# Small molecules in brain homogenate supernatant from mice 3 days after S. aureus craniotomy infection

In this mouse model of post-surgical craniotomy infection, a skull bone flap is briefly soaked in Staphylococcus aureus USA300 and put back in place, where the bacteria form a biofilm on the bone. Brain tissue under the infected flap was homogenized, cleared of cells by high-speed centrifugation, and extracted in 80% methanol. The metabolites were then profiled by untargeted hydrophilic-interaction LC-MS in negative ion mode.

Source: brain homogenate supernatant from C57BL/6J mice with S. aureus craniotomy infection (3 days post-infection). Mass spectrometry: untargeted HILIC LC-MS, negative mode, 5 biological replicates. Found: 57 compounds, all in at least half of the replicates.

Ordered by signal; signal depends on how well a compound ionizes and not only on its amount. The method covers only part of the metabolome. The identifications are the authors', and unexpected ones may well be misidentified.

Lactic acid
N-Acetylaspartic acid
Arachidonic acid
Sorbitol
Galactose
Taurine
Glutamine
Malic acid
Docosahexaenoic acid
Hippuric acid
Allantoin
Uridine
Xanthine
p-Cresol sulfate
Serine
Succinic acid
5-Aminolevulinic acid
Phosphodimethylethanolamine
Palmitelaidic acid
AMP
Anserine
Glycine
Aconitic acid
Erythritol
Homovanillic acid
Maleic acid
Threonine
Benzoic acid
Threonic acid
Guaiacol sulfate
5-Methoxyindoleacetic acid
Asparagine
Homoarginine
Thymidine
Glucoheptitol
Proline
gamma-Glu-Gln
Eicosapentaenoic acid
Deoxyuridine
N-Acetylhistidine
Phenylalanine
Decanoic acid
Methionine
Glutaric acid
CDP-choline
Isovaleric acid
O-Phosphoserine
12-HHT
Pentadecanoic acid
Myristoleic acid
Thymine
LPE 20:4
Levulinic acid
3-Hydroxyoctanoic acid
Galacturonic acid
Heptanoic acid
Fructosylglycine

N-acetylaspartic acid ranks just below lactic acid, which fits brain tissue, because this molecule is made mainly by neurons. The brain-enriched polyunsaturated fatty acids arachidonic acid and docosahexaenoic acid also rank high, along with glutamine and taurine. Hippuric acid and p-cresol sulfate are gut-microbial products carried in the circulation, so part of the signal comes from blood and interstitial fluid in the tissue.